## At5g36290, GDT1-like protein 3 in Arabidopsis thaliana

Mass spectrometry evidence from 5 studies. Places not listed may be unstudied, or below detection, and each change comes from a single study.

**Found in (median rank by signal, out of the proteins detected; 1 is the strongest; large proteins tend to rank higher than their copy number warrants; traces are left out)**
  root	rank 2400 of 7100 (2 studies, 2100 to 2800)
  mature pollen	rank 2400 of 3700 (1 study)
  seed	rank 3500 of 7800 (1 study)

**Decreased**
  Cvi-0 vs Col-0, imbibed seeds, polysomal fraction, in seeds of Arabidopsis thaliana accession Cvi-0 vs seeds of Arabidopsis thaliana accession Col-0: 3.4-fold (n=3)